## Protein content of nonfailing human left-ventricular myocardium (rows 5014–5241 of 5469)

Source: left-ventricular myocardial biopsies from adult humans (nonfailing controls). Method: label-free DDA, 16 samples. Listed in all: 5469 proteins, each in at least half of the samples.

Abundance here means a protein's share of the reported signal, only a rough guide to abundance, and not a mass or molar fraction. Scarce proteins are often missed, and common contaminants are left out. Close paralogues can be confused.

| Gene | Accession | Description | Amount (ppm) |
| --- | --- | --- | --- |
| TVP23B | Q9NYZ1 | Golgi apparatus membrane protein TVP23 homolog B | 0.51 |
| SBNO1 | A3KN83 | Protein strawberry notch homolog 1 | 0.51 |
| STAG1 | Q8WVM7 | Cohesin subunit SA-1 | 0.51 |
| EXOSC10 | Q01780 | Exosome complex component 10 | 0.51 |
| SMARCB1 | Q12824 | SWI/SNF-related matrix-associated actin-dependent regulator of chromatin subfamily B member 1 | 0.51 |
| SEPHS2 | Q99611 | Selenide, water dikinase 2 | 0.51 |
| SRBD1 | Q8N5C6 | S1 RNA-binding domain-containing protein 1 | 0.51 |
| CYP1A1 | P04798 | Cytochrome P450 1A1 | 0.51 |
| CRELD1 | Q96HD1 | Protein disulfide isomerase CRELD1 | 0.51 |
| C6orf47 | O95873 | Uncharacterized protein C6orf47 | 0.51 |
| FBXW12 | Q6X9E4 | F-box/WD repeat-containing protein 12 | 0.51 |
| CHMP6 | Q96FZ7 | Charged multivesicular body protein 6 | 0.5 |
| STX16 | O14662 | Syntaxin-16 | 0.5 |
| RBMXL1 | Q96E39 | RNA binding motif protein, X-linked-like-1 | 0.5 |
| SDF2 | Q99470 | Stromal cell-derived factor 2 | 0.5 |
| NAT10 | Q9H0A0 | RNA cytidine acetyltransferase | 0.5 |
| PPP3R1 | P63098 | Calcineurin subunit B type 1 | 0.5 |
| CCDC8 | Q9H0W5 | Coiled-coil domain-containing protein 8 | 0.5 |
| CERT1 | Q9Y5P4 | Ceramide transfer protein | 0.5 |
| CLN8 | Q9UBY8 | Protein CLN8 | 0.5 |
| TBC1D23 | Q9NUY8 | TBC1 domain family member 23 | 0.5 |
| HTD2 | P86397 | Hydroxyacyl-thioester dehydratase type 2, mitochondrial | 0.5 |
| DYNC1I1 | O14576 | Cytoplasmic dynein 1 intermediate chain 1 | 0.5 |
| MTMR1 | Q13613 | Phosphatidylinositol-3-phosphate phosphatase MTMR1 | 0.5 |
| AGTRAP | Q6RW13 | Type-1 angiotensin II receptor-associated protein | 0.5 |
| DHX38 | Q92620 | Pre-mRNA-splicing factor ATP-dependent RNA helicase PRP16 | 0.5 |
| FCHO2 | Q0JRZ9 | F-BAR domain only protein 2 | 0.5 |
| BICD2 | Q8TD16 | Protein bicaudal D homolog 2 | 0.5 |
| JMY | Q8N9B5 | Junction-mediating and -regulatory protein | 0.49 |
| MEAK7 | Q6P9B6 | MTOR-associated protein MEAK7 | 0.49 |
| DNAJC9 | Q8WXX5 | DnaJ homolog subfamily C member 9 | 0.49 |
| PHIP | Q8WWQ0 | PH-interacting protein | 0.49 |
| STAT6 | P42226 | Signal transducer and activator of transcription 6 | 0.49 |
| ABCA2 | Q9BZC7 | ATP-binding cassette sub-family A member 2 | 0.49 |
| TANGO6 | Q9C0B7 | Transport and Golgi organization protein 6 homolog | 0.48 |
| PRKAB1 | Q9Y478 | 5'-AMP-activated protein kinase subunit beta-1 | 0.48 |
| WIPI1 | Q5MNZ9 | WD repeat domain phosphoinositide-interacting protein 1 | 0.48 |
| CASK | O14936 | Peripheral plasma membrane protein CASK | 0.48 |
| AGFG2 | O95081 | Arf-GAP domain and FG repeat-containing protein 2 | 0.48 |
| RALGPS2 | Q86X27 | Ras-specific guanine nucleotide-releasing factor RalGPS2 | 0.48 |
| ATP5IF1 | Q9UII2 | ATPase inhibitor, mitochondrial | 0.48 |
| RSF1 | Q96T23 | Remodeling and spacing factor 1 | 0.48 |
| DENND4A | Q7Z401 | C-myc promoter-binding protein | 0.48 |
| LYZ | P61626 | Lysozyme C | 0.48 |
| MRPL54 | Q6P161 | Large ribosomal subunit protein mL54 | 0.48 |
| DDX47 | Q9H0S4 | Probable ATP-dependent RNA helicase DDX47 | 0.48 |
| FBXO44 | Q9H4M3 | F-box only protein 44 | 0.48 |
| CAPN5 | O15484 | Calpain-5 | 0.48 |
| ADAM17 | P78536 | Disintegrin and metalloproteinase domain-containing protein 17 | 0.48 |
| PITPNM1 | O00562 | Membrane-associated phosphatidylinositol transfer protein 1 | 0.48 |
| NUP42 | O15504 | Nucleoporin NUP42 | 0.48 |
| OLFM4 | Q6UX06 | Olfactomedin-4 | 0.47 |
| CCDC80 | Q76M96 | Coiled-coil domain-containing protein 80 | 0.47 |
| ZNF318 | Q5VUA4 | Zinc finger protein 318 | 0.47 |
| DDHD1 | Q8NEL9 | Phospholipase DDHD1 | 0.47 |
| IGLV2-18 | A0A075B6J9 | Immunoglobulin lambda variable 2-18 | 0.47 |
| TBK1 | Q9UHD2 | Serine/threonine-protein kinase TBK1 | 0.47 |
| DOCK11 | Q5JSL3 | Dedicator of cytokinesis protein 11 | 0.47 |
| MTHFD2L | Q9H903 | Bifunctional methylenetetrahydrofolate dehydrogenase/cyclohydrolase 2, mitochondrial | 0.47 |
| KCNJ8 | Q15842 | ATP-sensitive inward rectifier potassium channel 8 | 0.47 |
| DAPK3 | O43293 | Death-associated protein kinase 3 | 0.47 |
| UBA7 | P41226 | Ubiquitin-like modifier-activating enzyme 7 | 0.46 |
| ITPA | Q9BY32 | Inosine triphosphate pyrophosphatase | 0.46 |
| NEFM | P07197 | Neurofilament medium polypeptide | 0.46 |
| EPB42 | P16452 | Protein 4.2 | 0.46 |
| ORC4 | O43929 | Origin recognition complex subunit 4 | 0.46 |
| FRMD6 | Q96NE9 | FERM domain-containing protein 6 | 0.46 |
| ARSD | P51689 | Arylsulfatase D | 0.46 |
| SYF2 | O95926 | Pre-mRNA-splicing factor SYF2 | 0.46 |
| CCSER2 | Q9H7U1 | Serine-rich coiled-coil domain-containing protein 2 | 0.46 |
| YTHDF2 | Q9Y5A9 | YTH domain-containing family protein 2 | 0.45 |
| SMIM5 | Q71RC9 | Small integral membrane protein 5 | 0.45 |
| NT5DC3 | Q86UY8 | 5'-nucleotidase domain-containing protein 3 | 0.45 |
| VPS53 | Q5VIR6 | Vacuolar protein sorting-associated protein 53 homolog | 0.45 |
| SASH1 | O94885 | SAM and SH3 domain-containing protein 1 | 0.45 |
| YTHDF3 | Q7Z739 | YTH domain-containing family protein 3 | 0.45 |
| SZRD1 | Q7Z422 | SUZ RNA-binding domain-containing | 0.45 |
| LXN | Q9BS40 | Latexin | 0.45 |
| QPRT | Q15274 | Nicotinate-nucleotide pyrophosphorylase [carboxylating] | 0.45 |
| C3orf33 | Q6P1S2 | Protein C3orf33 | 0.45 |
| SRGAP2/SRGAP2B/SRGAP2C | O75044 | SLIT-ROBO Rho GTPase-activating protein 2 | 0.45 |
| CNOT11 | Q9UKZ1 | CCR4-NOT transcription complex subunit 11 | 0.45 |
| CTDSP1 | H7C270 | protein-serine/threonine phosphatase | 0.45 |
| EPS8L2 | Q9H6S3 | Epidermal growth factor receptor kinase substrate 8-like protein 2 | 0.44 |
| ZNRD2 | O60232 | Protein ZNRD2 | 0.44 |
| ZNF638 | Q14966 | Zinc finger protein 638 | 0.44 |
| S100P | P25815 | Protein S100-P | 0.44 |
| STAG2 | Q8N3U4 | Cohesin subunit SA-2 | 0.44 |
| POGLUT2 | Q6UW63 | Protein O-glucosyltransferase 2 | 0.43 |
| TCAIM | Q8N3R3 | T-cell activation inhibitor, mitochondrial | 0.43 |
| TMEM63A | O94886 | Mechanosensitive cation channel TMEM63A | 0.43 |
| GTF2F1 | P35269 | General transcription factor IIF subunit 1 | 0.43 |
| KCNH2 | Q12809 | Voltage-gated inwardly rectifying potassium channel KCNH2 | 0.43 |
| CEP83 | Q9Y592 | Centrosomal protein of 83 kDa | 0.43 |
| RNF25 | Q96BH1 | E3 ubiquitin-protein ligase RNF25 | 0.43 |
| ITGB3 | P05106 | Integrin beta-3 | 0.43 |
| ATP6AP1 | Q15904 | V-type proton ATPase subunit S1 | 0.43 |
| CSGALNACT2 | Q8N6G5 | Chondroitin sulfate N-acetylgalactosaminyltransferase 2 | 0.43 |
| IRS2 | Q9Y4H2 | Insulin receptor substrate 2 | 0.43 |
| SEC11C | Q9BY50 | Signal peptidase complex catalytic subunit SEC11C | 0.43 |
| PGAP4 | Q9BRR3 | GPI-N-acetylgalactosamine transferase PGAP4 | 0.43 |
| SMAP2 | Q8WU79 | Stromal membrane-associated protein 2 | 0.43 |
| S100A12 | P80511 | Protein S100-A12 | 0.42 |
| FAP | Q12884 | Prolyl endopeptidase FAP | 0.42 |
| ADAMTSL1 | Q8N6G6 | ADAMTS-like protein 1 | 0.42 |
| MEF2D | Q14814 | Myocyte-specific enhancer factor 2D | 0.42 |
| RALGAPA1 | Q6GYQ0 | Ral GTPase-activating protein subunit alpha-1 | 0.42 |
| IGKV1D-16 | P01601 | Immunoglobulin kappa variable 1D-16 | 0.42 |
| PKP3 | Q9Y446 | Plakophilin-3 | 0.42 |
| TRA2A | Q13595 | Transformer-2 protein homolog alpha | 0.42 |
| ADGRL2 | O95490 | Adhesion G protein-coupled receptor L2 | 0.42 |
| BACH1 | O14867 | Transcription regulator protein BACH1 | 0.42 |
| USP33 | Q8TEY7 | Ubiquitin carboxyl-terminal hydrolase 33 | 0.42 |
| ACAP2 | Q15057 | Arf-GAP with coiled-coil, ANK repeat and PH domain-containing protein 2 | 0.42 |
| SPIN1 | Q9Y657 | Spindlin-1 | 0.42 |
| PYM1 | Q9BRP8 | Partner of Y14 and mago | 0.42 |
| MBD3 | O95983 | Methyl-CpG-binding domain protein 3 | 0.42 |
| AP4E1 | Q9UPM8 | AP-4 complex subunit epsilon-1 | 0.42 |
| YY1 | P25490 | Transcriptional repressor protein YY1 | 0.42 |
| ZFP36L2 | P47974 | mRNA decay activator protein ZFP36L2 | 0.41 |
| PIGR | P01833 | Polymeric immunoglobulin receptor | 0.41 |
| ZNF148 | Q9UQR1 | Zinc finger protein 148 | 0.41 |
| R3HDM2 | Q9Y2K5 | R3H domain-containing protein 2 | 0.41 |
| PAWR | Q96IZ0 | PRKC apoptosis WT1 regulator protein | 0.41 |
| CACNA1C | Q13936 | Voltage-dependent L-type calcium channel subunit alpha-1C | 0.41 |
| MME | P08473 | Neprilysin | 0.41 |
| PCF11 | O94913 | Pre-mRNA cleavage complex 2 protein Pcf11 | 0.41 |
| PLXNB1 | O43157 | Plexin-B1 | 0.4 |
| ARHGEF37 | A1IGU5 | Rho guanine nucleotide exchange factor 37 | 0.4 |
| RNF214 | Q8ND24 | RING finger protein 214 | 0.4 |
| PIH1D1 | Q9NWS0 | PIH1 domain-containing protein 1 | 0.4 |
| RPS29 | P62273 | Small ribosomal subunit protein uS14 | 0.4 |
| NR2C2 | P49116 | Nuclear receptor subfamily 2 group C member 2 | 0.4 |
| GP1BB | P13224 | Platelet glycoprotein Ib beta chain | 0.4 |
| MGP | P08493 | Matrix Gla protein | 0.4 |
| FHIP2A | Q5W0V3 | FHF complex subunit HOOK interacting protein 2A | 0.4 |
| P3H1 | Q32P28 | Prolyl 3-hydroxylase 1 | 0.4 |
| SLC15A4 | Q8N697 | Solute carrier family 15 member 4 | 0.4 |
| CCPG1 | Q9ULG6 | Cell cycle progression protein 1 | 0.4 |
| FBXO6 | Q9NRD1 | F-box only protein 6 | 0.4 |
| TMED8 | Q6PL24 | Protein TMED8 | 0.4 |
| CUEDC2 | Q9H467 | CUE domain-containing protein 2 | 0.4 |
| CAMSAP2 | Q08AD1 | Calmodulin-regulated spectrin-associated protein 2 | 0.39 |
| SSH3 | Q8TE77 | Protein phosphatase Slingshot homolog 3 | 0.39 |
| NCBP2AS2 | Q69YL0 | Protein NCBP2AS2 | 0.39 |
| CCN1 | O00622 | CCN family member 1 | 0.39 |
| UNC13D | Q70J99 | Protein unc-13 homolog D | 0.39 |
| ALG1 | Q9BT22 | Chitobiosyldiphosphodolichol beta-mannosyltransferase | 0.39 |
| PNN | Q9H307 | Pinin | 0.39 |
| NCOA2 | Q15596 | Nuclear receptor coactivator 2 | 0.39 |
| IGKV1-17 | P01599 | Immunoglobulin kappa variable 1-17 | 0.39 |
| SERPINB5 | P36952 | Serpin B5 | 0.39 |
| CEMIP2 | Q9UHN6 | Cell surface hyaluronidase CEMIP2 | 0.39 |
| THBD | P07204 | Thrombomodulin | 0.38 |
| RBFA | Q8N0V3 | Putative ribosome-binding factor A, mitochondrial | 0.38 |
| DDX20 | Q9UHI6 | Probable ATP-dependent RNA helicase DDX20 | 0.38 |
| CETN2 | P41208 | Centrin-2 | 0.38 |
| CYBRD1 | Q53TN4 | Plasma membrane ascorbate-dependent reductase CYBRD1 | 0.38 |
| HTATSF1 | O43719 | 17S U2 SnRNP complex component HTATSF1 | 0.38 |
| HOOK2 | Q96ED9 | Protein Hook homolog 2 | 0.38 |
| SUZ12 | Q15022 | Polycomb protein SUZ12 | 0.37 |
| BST2 | Q10589 | Bone marrow stromal antigen 2 | 0.37 |
| LRRC39 | Q96DD0 | Leucine-rich repeat-containing protein 39 | 0.37 |
| MMP8 | P22894 | Neutrophil collagenase | 0.37 |
| DIMT1 | Q9UNQ2 | Dimethyladenosine transferase | 0.37 |
| AHR | P35869 | Aryl hydrocarbon receptor | 0.37 |
| CTF1 | Q16619 | Cardiotrophin-1 | 0.37 |
| LAPTM5 | Q13571 | Lysosomal-associated transmembrane protein 5 | 0.37 |
| MTCL2 | O94964 | Microtubule cross-linking factor 2 | 0.37 |
| PLEKHM2 | Q8IWE5 | Pleckstrin homology domain-containing family M member 2 | 0.36 |
| KLHL22 | Q53GT1 | Kelch-like protein 22 | 0.36 |
| CHST7 | Q9NS84 | Carbohydrate sulfotransferase 7 | 0.36 |
| EPN2 | I3L2B2 | Epsin 2 | 0.36 |
| MGAT2 | Q10469 | Alpha-1,6-mannosyl-glycoprotein 2-beta-N-acetylglucosaminyltransferase | 0.36 |
| PDZD8 | Q8NEN9 | PDZ domain-containing protein 8 | 0.36 |
| DAAM2 | Q86T65 | Disheveled-associated activator of morphogenesis 2 | 0.36 |
| PALS1 | Q8N3R9 | Protein PALS1 | 0.36 |
| BUD31 | P41223 | Protein BUD31 homolog | 0.36 |
| RAB32 | Q13637 | Ras-related protein Rab-32 | 0.36 |
| SEC14L4 | Q9UDX3 | SEC14-like protein 4 | 0.36 |
| B4GAT1 | O43505 | Beta-1,4-glucuronyltransferase 1 | 0.35 |
| MYO1F | O00160 | Unconventional myosin-If | 0.35 |
| ADGRB3 | O60242 | Adhesion G protein-coupled receptor B3 | 0.35 |
| LYRM2 | Q9NU23 | LYR motif-containing protein 2 | 0.35 |
| GTPBP8 | Q8N3Z3 | GTP-binding protein 8 | 0.35 |
| PDE8A | O60658 | High affinity cAMP-specific and IBMX-insensitive 3',5'-cyclic phosphodiesterase 8A | 0.35 |
| CARMIL1 | Q5VZK9 | F-actin-uncapping protein LRRC16A | 0.35 |
| ATP2A3 | Q93084 | Sarcoplasmic/endoplasmic reticulum calcium ATPase 3 | 0.35 |
| TFPI | P10646 | Tissue factor pathway inhibitor | 0.35 |
| DHX40 | Q8IX18 | Probable ATP-dependent RNA helicase DHX40 | 0.35 |
| TMEM259 | Q4ZIN3 | Membralin | 0.35 |
| PDXDC1 | Q6P996 | Pyridoxal-dependent decarboxylase domain-containing protein 1 | 0.35 |
| NCOR2 | Q9Y618 | Nuclear receptor corepressor 2 | 0.35 |
| RPGRIP1L | Q68CZ1 | Protein fantom | 0.35 |
| MGST1 | P10620 | Microsomal glutathione S-transferase 1 | 0.35 |
| DBH | P09172 | Dopamine beta-hydroxylase | 0.34 |
| ARHGAP45 | Q92619 | Rho GTPase-activating protein 45 | 0.34 |
| CASP1 | P29466 | Caspase-1 | 0.34 |
| GLE1 | Q53GS7 | mRNA export factor GLE1 | 0.34 |
| ARG1 | P05089 | Arginase-1 | 0.34 |
| EVL | Q9UI08 | Ena/VASP-like protein | 0.34 |
| NINJ1 | Q92982 | Ninjurin-1 | 0.34 |
| TSC22D2 | O75157 | TSC22 domain family protein 2 | 0.34 |
| ROMO1 | P60602 | Reactive oxygen species modulator 1 | 0.33 |
| CLMN | Q96JQ2 | Calmin | 0.33 |
| MASP2 | O00187 | Mannan-binding lectin serine protease 2 | 0.33 |
| SDF4 | Q9BRK5 | 45 kDa calcium-binding protein | 0.33 |
| MCF2L | O15068 | Guanine nucleotide exchange factor DBS | 0.33 |
| PELP1 | Q8IZL8 | Proline-, glutamic acid- and leucine-rich protein 1 | 0.33 |
| RPRD2 | Q5VT52 | Regulation of nuclear pre-mRNA domain-containing protein 2 | 0.33 |
| RRM1 | P23921 | Ribonucleoside-diphosphate reductase large subunit | 0.33 |
| MAN2A2 | P49641 | Alpha-mannosidase 2x | 0.33 |
| GPRC5B | Q9NZH0 | G-protein coupled receptor family C group 5 member B | 0.33 |
| PRDM10 | Q9NQV6 | PR domain zinc finger protein 10 | 0.33 |
| MAN1A1 | P33908 | Mannosyl-oligosaccharide 1,2-alpha-mannosidase IA | 0.33 |
| FBH1 | Q8NFZ0 | F-box DNA helicase 1 | 0.33 |
| RPS6KA2 | Q15349 | Ribosomal protein S6 kinase alpha-2 | 0.33 |
| PLCD3 | Q8N3E9 | 1-phosphatidylinositol 4,5-bisphosphate phosphodiesterase delta-3 | 0.33 |
| AP5B1 | Q2VPB7 | AP-5 complex subunit beta-1 | 0.32 |
| ANG | P03950 | Angiogenin | 0.32 |
| MYEF2 | A0A0A0MQW0 | Myelin expression factor 2 | 0.32 |
| SPOUT1 | Q5T280 | 28S rRNA (uridine-N(3))-methyltransferase | 0.32 |
| COL4A3 | Q01955 | Collagen alpha-3(IV) chain | 0.32 |
| AHCTF1 | Q8WYP5 | Protein ELYS | 0.32 |
| SLC4A1AP | Q9BWU0 | Kanadaptin | 0.32 |
| RNASET2 | O00584 | Ribonuclease T2 | 0.32 |
| MYO6 | A0A0A0MRM8 | Unconventional myosin-VI | 0.32 |
| DCTN6 | O00399 | Dynactin subunit 6 | 0.32 |